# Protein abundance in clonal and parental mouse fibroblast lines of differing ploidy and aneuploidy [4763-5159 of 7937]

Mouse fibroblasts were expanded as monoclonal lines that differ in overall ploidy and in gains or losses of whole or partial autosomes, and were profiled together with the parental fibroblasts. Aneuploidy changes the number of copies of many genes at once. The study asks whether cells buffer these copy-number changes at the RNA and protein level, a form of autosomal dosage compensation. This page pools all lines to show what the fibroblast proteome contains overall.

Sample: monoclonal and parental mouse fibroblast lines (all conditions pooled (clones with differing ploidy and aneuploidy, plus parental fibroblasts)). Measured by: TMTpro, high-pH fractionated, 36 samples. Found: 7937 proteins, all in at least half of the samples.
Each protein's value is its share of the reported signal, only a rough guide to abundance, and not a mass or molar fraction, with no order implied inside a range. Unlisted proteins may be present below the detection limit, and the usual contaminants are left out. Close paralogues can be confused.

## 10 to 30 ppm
gene	protein_name
0610010K14Rik	submitted name: RIKEN cDNA 0610010K14 gene
5031439G07Rik	submitted name: RIKEN cDNA 5031439G07 gene
Abi2	submitted name: Abi2 protein
Ablim1	submitted name: Actin-binding LIM protein 1
Actr3b	Actin-related protein 3B
Adam15	Disintegrin and metalloproteinase domain-containing protein 15
Adarb1	Double-stranded RNA-specific editase 1
Adck5	submitted name: AarF domain containing kinase 5
AK157302	Iron-sulfur cluster assembly 1 homolog, mitochondrial
Alg11	GDP-Man:Man(3)GlcNAc(2)-PP-Dol alpha-1,2-mannosyltransferase
Ampd3	AMP deaminase
Angpt1	Angiopoietin-1
Ankrd40	Ankyrin repeat domain-containing protein 40
Anks1	submitted name: Ankyrin repeat and SAM domain containing 1
Antxr2	Anthrax toxin receptor
Apobr	Apolipoprotein B receptor
Arhgap29	Rho GTPase-activating protein 29
Arid5b	AT-rich interactive domain-containing protein 5B
Atg16l1	submitted name: Autophagy-related 16-like 1 gamma
Atg4b	Cysteine protease
Atm	Serine-protein kinase ATM
Atp6v1g1	V-type proton ATPase subunit G 1
Atpaf1	submitted name: ATP synthase mitochondrial F1 complex assembly factor 1
Atpaf2	ATP synthase mitochondrial F1 complex assembly factor 2
Atrnl1	Attractin-like protein 1
B3gat3	Galactosylgalactosylxylosylprotein 3-beta-glucuronosyltransferase
B4gat1	Beta-1,4-glucuronyltransferase 1
Bet1	BET1 homolog
Bloc1s5	Biogenesis of lysosome-related organelles complex 1 subunit 5
Bmpr2	Bone morphogenetic protein receptor type-2
Bnc2	Zinc finger protein basonuclin-2
Bok	Bcl-2-related ovarian killer protein
Brd3	Bromodomain-containing protein 3
Bud13	BUD13 homolog
Bud23	18S rRNA (guanine-N(7))-methyltransferase
C1galt1	Glycoprotein-N-acetylgalactosamine 3-beta-galactosyltransferase 1
C2cd5	submitted name: C2 calcium-dependent domain containing 5
Cachd1	VWFA and cache domain-containing protein 1
Casp7	submitted name: Casp7 protein
Cblb	E3 ubiquitin-protein ligase CBL-B
Ccdc167	Coiled-coil domain-containing protein 167
Cdan1	Codanin-1
Cdebp	submitted name: CDE1-binding protein CDEBP
Cdh13	Cadherin-13
Cdk13	Cyclin-dependent kinase 13
Cdkn2a	Tumor suppressor ARF
Cds2	Phosphatidate cytidylyltransferase 2
Cept1	Choline/ethanolaminephosphotransferase 1
Cetn2	Centrin-2
Chchd4	Mitochondrial intermembrane space import and assembly protein 40
Chd2	Chromodomain-helicase-DNA-binding protein 2
Chtf18	submitted name: CTF18, chromosome transmission fidelity factor 18
Chuk	Inhibitor of nuclear factor kappa-B kinase subunit alpha
Cibar1	submitted name: CBY1 interacting BAR domain containing 1
Ckap2	Cytoskeleton-associated protein 2
Clasrp	CLK4-associating serine/arginine rich protein
Clk3	Dual specificity protein kinase CLK3
Cnot11	CCR4-NOT transcription complex subunit 11
Coro1a	Coronin
Creld1	Protein disulfide isomerase Creld1
Cryl1	L-gulonate 3-dehydrogenase
Csf1	Macrophage colony-stimulating factor 1
Csgalnact2	Chondroitin sulfate N-acetylgalactosaminyltransferase 2
Ctdnep1	CTD nuclear envelope phosphatase 1
Ctso	submitted name: Cathepsin O
Cuedc2	CUE domain-containing protein 2
Cuta	Protein CutA
Cwc25	Pre-mRNA-splicing factor CWC25 homolog
Cxcl12	Stromal cell-derived factor 1
Cxxc1	CXXC-type zinc finger protein 1
Cyba	Cytochrome b-245 light chain
Cygb	Cytoglobin
Cyp39a1	24-hydroxycholesterol 7-alpha-hydroxylase
Cyp7b1	25-hydroxycholesterol 7-alpha-hydroxylase
D3YUP0	submitted name: VPS8 CORVET complex subunit
Dcaf6	DDB1- and CUL4-associated factor 6
Dcaf7	DDB1- and CUL4-associated factor 7
Dcun1d3	DCN1-like protein 3
Ddx31	ATP-dependent DNA helicase DDX31
Dennd4a	submitted name: DENN/MADD domain containing 4A
Deptor	submitted name: Depdc6-001
Derl2	Derlin-2
Dicer1	Endoribonuclease Dicer
Dis3l	DIS3-like exonuclease 1
Dis3l2	DIS3-like exonuclease 2
Dnmt3a	DNA (cytosine-5)-methyltransferase 3A
Dpp8	Dipeptidyl peptidase 8
Dpy30	Protein dpy-30 homolog
Dtna	Dystrobrevin
Dtnb	Dystrobrevin
Dync2li1	Cytoplasmic dynein 2 light intermediate chain 1
Dyrk1a	Dual specificity tyrosine-phosphorylation-regulated kinase 1A
E2f4	Transcription factor E2F4
Ebag9	Receptor-binding cancer antigen expressed on SiSo cells
Eef1akmt2	EEF1A lysine methyltransferase 2
Efnb1	Ephrin-B1
Ei24	submitted name: Etoposide induced 2.4 mRNA
Ell	RNA polymerase II elongation factor ELL
Elp5	Elongator complex protein 5
Emilin2	submitted name: Elastin microfibril interfacer 2
Ep400	E1A-binding protein p400
Epg5	Ectopic P granules protein 5 homolog
Etv6	Transcription factor ETV6
Evi5	submitted name: Ecotropic viral integration site 5
Evi5l	submitted name: Ecotropic viral integration site 5 like
Exosc5	Exosome complex component RRP46
Fam171a2	Protein FAM171A2
Fam32a	Protein FAM32A
Fars2	phenylalanine--tRNA ligase
Fbln1	Fibulin-1
Foxred1	FAD-dependent oxidoreductase domain-containing protein 1
Frs2	Fibroblast growth factor receptor substrate 2
Fsaf1	40S small subunit processome assembly factor 1
Gab1	submitted name: Growth factor receptor bound protein 2-associated protein 1
Gabpb1	GA-binding protein subunit beta-1
Galc	Galactocerebrosidase
Galm	Aldose 1-epimerase
Galnt7	N-acetylgalactosaminyltransferase 7
Gatb	Glutamyl-tRNA(Gln) amidotransferase subunit B, mitochondrial
Gcfc2	Intron Large complex component GCFC2
Ggta1	N-acetyllactosaminide alpha-1,3-galactosyltransferase
Gk	Glycerol kinase
Gkap1	G kinase-anchoring protein 1
Gli3	submitted name: GLI-Kruppel family member GLI3
Glt28d2	N-acetylglucosaminyldiphosphodolichol N-acetylglucosaminyltransferase
Golph3l	submitted name: Golgi phosphoprotein 3-like
Gpatch11	G patch domain-containing protein 11
Gpatch8	G patch domain-containing protein 8
Gpr180	Integral membrane protein GPR180
Gtf2a2	Transcription initiation factor IIA gamma chain
H13	submitted name: H13 protein
H3-5	Histone H3.3C
Habp4	submitted name: Hyaluronic acid binding protein 4
Haus3	HAUS augmin-like complex subunit 3
Hdac6	histone deacetylase
Hebp1	Heme-binding protein 1
Helz	Probable helicase with zinc finger domain
Hirip3	HIRA-interacting protein 3
Hmgn3	High mobility group nucleosome-binding domain-containing protein 3
Ift140	Intraflagellar transport protein 140 homolog
Ift172	Intraflagellar transport protein 172 homolog
Ift22	Intraflagellar transport protein 22 homolog
Ift27	Intraflagellar transport protein 27 homolog
Igsf10	Immunoglobulin superfamily member 10
Igtp	submitted name: Interferon gamma induced GTPase
Impa2	Inositol-1-monophosphatase
Ino80	Chromatin-remodeling ATPase INO80
Inpp5k	Inositol polyphosphate-related phosphatase domain-containing protein
Insr	Tyrosine-protein kinase receptor
Ints14	Integrator complex subunit 14
Ints8	Integrator complex subunit 8
Ipo13	Importin-13
Irf3	Interferon regulatory factor 3
Isyna1	Inositol-3-phosphate synthase 1
J3QN85	Fibroblast growth factor receptor
Jagn1	Protein jagunal homolog 1
Jmjd6	Bifunctional arginine demethylase and lysyl-hydroxylase JMJD6
Kctd17	submitted name: Potassium channel tetramerisation domain containing 17
Kdm5b	Lysine-specific demethylase 5B
Khdc4	KH homology domain-containing protein 4
Khnyn	Protein KHNYN
Kif23	Kinesin-like protein KIF23
Kif7	submitted name: Kinesin family member 7
Kifc3	Kinesin-like protein KIFC3
Klhl26	Kelch-like protein 26
Kxd1	KxDL motif-containing protein 1
Large1	Xylosyl- and glucuronyltransferase LARGE1
Leo1	RNA polymerase-associated protein LEO1
Lgr4	Leucine-rich repeat-containing G-protein coupled receptor 4
Loxl1	submitted name: Lysyl oxidase-like 1
Loxl2	Lysyl oxidase homolog 2
Lrba	submitted name: LPS-responsive beige-like anchor
Ltv1	Protein LTV1 homolog
Ly6c1	submitted name: Lymphocyte antigen 6 complex, locus C1
Lyz2	Lysozyme C-2
Lzts2	Leucine zipper putative tumor suppressor 2
Mcur1	Mitochondrial calcium uniporter regulator 1
Med10	Mediator of RNA polymerase II transcription subunit 10
Med20	Mediator of RNA polymerase II transcription subunit 20
Med22	Mediator of RNA polymerase II transcription subunit 22
Med30	Mediator of RNA polymerase II transcription subunit 30
Med4	Mediator of RNA polymerase II transcription subunit 4
Men1	Menin
Mettl2	tRNA N(3)-cytidine methyltransferase METTL2
Mettl26	Methyltransferase-like 26
Mex3b	RNA-binding protein MEX3B
Mfsd1	Lysosomal dipeptide transporter MFSD1
Mgrn1	E3 ubiquitin-protein ligase MGRN1
Mib1	RING-type E3 ubiquitin transferase
Micall1	MICAL-like protein 1
Mief1	Mitochondrial dynamics protein MID51
Mkrn2	E3 ubiquitin-protein ligase makorin-2
Mmaa	Methylmalonic aciduria type A homolog, mitochondrial
Morf4l2	Mortality factor 4-like protein 2
Mphosph6	M-phase phosphoprotein 6
Mpv17	Protein Mpv17
Mrfap1	MORF4 family-associated protein 1
Mrpl14	Large ribosomal subunit protein uL14m
Mrpl20	Large ribosomal subunit protein bL20m
Mrpl40	Large ribosomal subunit protein mL40
Mrpl42	Large ribosomal subunit protein mL42
Mrps10	Small ribosomal subunit protein uS10m
Mrps18b	Small ribosomal subunit protein mS40
Mt1	Metallothionein-1
Mthfsl	5-formyltetrahydrofolate cyclo-ligase
Mtmr12	Myotubularin-related protein 12
Mtr	Methionine synthase
Mtrf1l	Peptide chain release factor 1-like, mitochondrial
Myh7b	Myosin-7B
Natd1	Protein NATD1
Ncbp2as2	submitted name: RIKEN cDNA 0610012G03 gene
Nck2	Cytoplasmic protein NCK2
Nde1	Nuclear distribution protein nudE homolog 1
Ndufa11	NADH dehydrogenase [ubiquinone] 1 alpha subcomplex subunit 11
Ndufaf3	NADH dehydrogenase [ubiquinone] 1 alpha subcomplex assembly factor 3
Nedd1	Protein NEDD1
Nelfa	HDAg domain-containing protein
Nelfe	Negative elongation factor E
Nfkbib	NF-kappa-B inhibitor beta
Nfx1	Transcriptional repressor NF-X1
Nfyc	Nuclear transcription factor Y subunit gamma
Nol3	CARD domain-containing protein
Notch1	Neurogenic locus notch homolog protein 1
Nrf1	Nuclear respiratory factor 1 NLS/DNA-binding dimerisation domain-containing protein
Nsd2	Histone-lysine N-methyltransferase NSD2
Nsd3	submitted name: Nuclear receptor binding SET domain protein 3
Ntmt1	N-terminal Xaa-Pro-Lys N-methyltransferase 1
Nudt12	NAD-capped RNA hydrolase NUDT12
Odf2	Outer dense fiber protein 2
Ogfod1	Prolyl 3-hydroxylase OGFOD1
Oplah	5-oxoprolinase
Ormdl3	ORM1-like protein 3
Osbpl2	Oxysterol-binding protein
Ostm1	Osteopetrosis-associated transmembrane protein 1
Pald1	Paladin
Pask	non-specific serine/threonine protein kinase
Pdcd2	submitted name: Programmed cell death 2
Pde6d	Retinal rod rhodopsin-sensitive cGMP 3',5'-cyclic phosphodiesterase subunit delta
Pdzd11	PDZ domain-containing protein 11
Phf10	PHD finger protein 10
Phyh	Phytanoyl-CoA dioxygenase, peroxisomal
Pi4k2b	Phosphatidylinositol 4-kinase type 2-beta
Pir	Pirin
Plat	Tissue-type plasminogen activator
Plekhg2	submitted name: Pleckstrin homology domain containing, family G (with RhoGef domain) member 2
Plekhg5	submitted name: Pleckstrin homology domain containing, family G (with RhoGef domain) member 5
Plpp2	submitted name: Ppap2c protein
Plxnd1	Plexin-D1
Pnisr	submitted name: Splicing factor, arginine/serine-rich 18
Pole3	DNA polymerase epsilon subunit 3
Polr2i	DNA-directed RNA polymerase II subunit RPB9
Polr3b	DNA-directed RNA polymerase III subunit RPC2
Pomt2	Protein O-mannosyl-transferase 2
Pop4	Ribonuclease P protein subunit p29
Ppat	Amidophosphoribosyltransferase
Pphln1	submitted name: Periphilin 1
Ppp1r11	E3 ubiquitin-protein ligase PPP1R11
Prdm16	submitted name: PR domain containing 16
Prkci	Protein kinase C iota type
Prmt7	Protein arginine N-methyltransferase 7
Prorsd1	Prolyl-tRNA synthetase associated domain-containing protein 1
Prpf18	Pre-mRNA-splicing factor 18
Prr14	Proline-rich protein 14
Prxl2c	Peroxiredoxin-like 2C
Ptprg	protein-tyrosine-phosphatase
Ptrh1	Probable peptidyl-tRNA hydrolase
Q91WE4	UPF0729 protein C18orf32 homolog
Qpctl	Glutaminyl-peptide cyclotransferase-like protein
Qtrt2	Queuine tRNA-ribosyltransferase accessory subunit 2
R3hdm1	submitted name: R3H domain containing 1
R3hdm4	R3H domain-containing protein 4
Rab2b	submitted name: Rab2b protein
Rabif	Guanine nucleotide exchange factor MSS4
Ralbp1	submitted name: RalA binding protein 1
Rap1a	Ras-related protein Rap-1A
Rbl2	Retinoblastoma-like protein 2
Rbpms2	RNA-binding protein with multiple splicing 2
Rcc1l	submitted name: RCC1-like G exchanging factor-like protein
Rdh13	Retinol dehydrogenase 13
Rel	submitted name: Reticuloendotheliosis oncogene
Rif1	Telomere-associated protein RIF1
Rnaseh2a	Ribonuclease H2 subunit A
Rnd3	Rho-related GTP-binding protein RhoE
Rpia	Ribose-5-phosphate isomerase
Rps27l	Small ribosomal subunit protein eS27-like
Rrp36	rRNA biogenesis protein RRP36
Rufy3	submitted name: RUN and FYVE domain containing 3
Sap30bp	SAP30-binding protein
Sap30l	Histone deacetylase complex subunit SAP30L
Scly	Selenocysteine lyase
Sdc1	Syndecan
Sdhaf4	Succinate dehydrogenase assembly factor 4, mitochondrial
Selenok	Selenoprotein K
Selenom	Selenoprotein M
Senp1	submitted name: SUMO1/sentrin specific peptidase 1
Serinc3	Serine incorporator 3
Setd1a	Histone-lysine N-methyltransferase SETD1A
Sfxn2	Sideroflexin-2
Sik3	Serine/threonine-protein kinase SIK3
Six1	Homeobox protein SIX1
Slc11a2	Natural resistance-associated macrophage protein 2
Slc16a3	Monocarboxylate transporter 4
Slc23a2	Solute carrier family 23 member 2
Slc25a17	Peroxisomal membrane protein PMP34
Slc30a5	Proton-coupled zinc antiporter SLC30A5
Slc31a1	Copper transport protein
Slc35a1	CMP-sialic acid transporter
Slc38a7	Sodium-coupled neutral amino acid transporter 7
Slc39a11	Zinc transporter ZIP11
Slu7	Pre-mRNA-splicing factor SLU7
Slx9	Ribosome biogenesis protein SLX9 homolog
Snx15	Sorting nexin-15
Spg11	Spatacsin
Spns1	Protein spinster homolog 1
Spout1	28S rRNA (uridine-N(3))-methyltransferase
Srpk2	non-specific serine/threonine protein kinase
Ssbp3	Single-stranded DNA-binding protein 3
Ssna1	Microtubule nucleation factor SSNA1
Ssu72	RNA polymerase II subunit A C-terminal domain phosphatase SSU72
St3gal2	CMP-N-acetylneuraminate-beta-galactosamide-alpha-2,3-sialyltransferase 2
Stard3nl	submitted name: STARD3 N-terminal like
Strbp	Spermatid perinuclear RNA-binding protein
Stxbp5	Syntaxin-binding protein 5
Sulf1	Extracellular sulfatase Sulf-1
Suox	Sulfite oxidase, mitochondrial
Supt4h1a	Transcription elongation factor SPT4-A
Syngr2	Synaptogyrin-2
Tanc1	Protein TANC1
Taok2	Serine/threonine-protein kinase TAO2
Tapbpl	Tapasin-related protein
Tars3	Threonine--tRNA ligase 2, cytoplasmic
Tbck	TBC domain-containing protein kinase-like protein
Tcp11l2	T-complex protein 11-like protein 2
Thbs4	Thrombospondin-4
Thg1l	Probable tRNA(His) guanylyltransferase
Timm10b	Mitochondrial import inner membrane translocase subunit Tim10 B
Timp3	Metalloproteinase inhibitor 3
Tle3	submitted name: MKIAA1547 protein
Tmbim1	Transmembrane BAX inhibitor motif-containing protein 1
Tmem230	Transmembrane protein 230
Tmem41a	Transmembrane protein 41A
Tmem9	Proton-transporting V-type ATPase complex assembly regulator TMEM9
Tpmt	Thiopurine S-methyltransferase
Tprkb	EKC/KEOPS complex subunit Tprkb
Tpx2	Targeting protein for Xklp2
Trabd	TraB domain-containing protein
Trappc9	Trafficking protein particle complex subunit 9
Trir	Telomerase RNA component interacting RNase
Trmu	Mitochondrial tRNA-specific 2-thiouridylase 1
Trpm4	Transient receptor potential cation channel subfamily M member 4
Trpm7	non-specific serine/threonine protein kinase
Tsc22d4	TSC22 domain family protein 4
Tsen34	tRNA-splicing endonuclease subunit Sen34
Tspan31	Tetraspanin-31
Tspo	Translocator protein
Tsr2	Pre-rRNA-processing protein TSR2 homolog
Ttc19	Tetratricopeptide repeat protein 19, mitochondrial
Ttc33	Tetratricopeptide repeat protein 33
Ttn	submitted name: Titin
Ttyh2	Protein tweety homolog 2
Tubgcp4	Gamma-tubulin complex component 4
Tut4	RNA uridylyltransferase
Twsg1	Twisted gastrulation protein homolog 1
Ube2b	Ubiquitin-conjugating enzyme E2 B
Ubr3	E3 ubiquitin-protein ligase UBR3
Ubr7	submitted name: Ubiquitin protein ligase E3 component n-recognin 7 (Putative)
Uck2	Uridine-cytidine kinase
Ugcg	Ceramide glucosyltransferase
Uimc1	BRCA1-A complex subunit RAP80
Upf3b	submitted name: UPF3 regulator of nonsense transcripts homolog B (yeast)
Uprt	Uracil phosphoribosyltransferase homolog
Urgcp	Up-regulator of cell proliferation
Usp11	Ubiquitin carboxyl-terminal hydrolase 11
Usp6nl	USP6 N-terminal-like protein
Vamp3	Vesicle-associated membrane protein 3
Vezf1	submitted name: Vascular endothelial zinc finger 1
Vma22	Vacuolar ATPase assembly protein VMA22
Vps13d	submitted name: Vacuolar protein sorting 13D
Vps37b	Vacuolar protein sorting-associated protein 37B
Vps72	Vacuolar protein sorting-associated protein 72 homolog
Wbp4	WW domain-binding protein 4
Wdhd1	submitted name: WD repeat and HMG-box DNA binding protein 1
Wdr13	submitted name: Memory-related protein
Wwox	WW domain-containing oxidoreductase
Xrcc1	BRCT domain-containing protein
Xylt2	Xylosyltransferase 2
Ythdc2	3'-5' RNA helicase YTHDC2
Ythdf1	YTH domain-containing family protein
Zbtb1	Zinc finger and BTB domain-containing protein 1
Zfand6	AN1-type zinc finger protein 6
Zfp36l1	mRNA decay activator protein ZFP36
Zfp384	C2H2-type domain-containing protein
Zfp830	Zinc finger protein 830
Zfyve26	Zinc finger FYVE domain-containing protein 26
Znf280c	Zinc finger protein 280C
Zwilch	Protein zwilch
Zyg11b	Protein zyg-11 homolog B